# Argininosuccinate lyase, isoform B (Argl) in Drosophila melanogaster [Q9VLG9]

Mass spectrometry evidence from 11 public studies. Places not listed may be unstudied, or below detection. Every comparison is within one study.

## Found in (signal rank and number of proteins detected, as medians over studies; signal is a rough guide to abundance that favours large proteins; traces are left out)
  prepupa — no. 280 of 6900 (1 study)
  larva — no. 540 of 5100 (2 studies, 490 to 600)
  whole body — no. 670 of 4300 (2 studies, 570 to 780)
  head — no. 740 of 5100 (2 studies, 710 to 760)
  midgut — no. 400 of 1400 (3 studies, 270 to 490)
  flight muscle — no. 640 of 2200 (1 study)
  testis — no. 2200 of 5700 (1 study)

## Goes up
  P. entomophila infection (6 h) vs uninfected [dissected guts of adult male Drosophila melanogaster]: 1.6-fold (n=5)
  P. entomophila infection (16 h) vs uninfected [dissected guts of adult male Drosophila melanogaster]: 1.6-fold (n=5)

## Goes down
  POLγ exonuclease-deficient mtDNA mutator vs tamas wild-type control [fat body of third instar Drosophila melanogaster larvae]: 1.5-fold (n=4)
  POLγ exonuclease-deficient mtDNA mutator vs tamas wild-type control [whole third instar Drosophila melanogaster larvae]: 1.5-fold (n=4)
  Lsp2 knockdown vs control [Drosophila melanogaster prepupae]: 1.6-fold (n=6)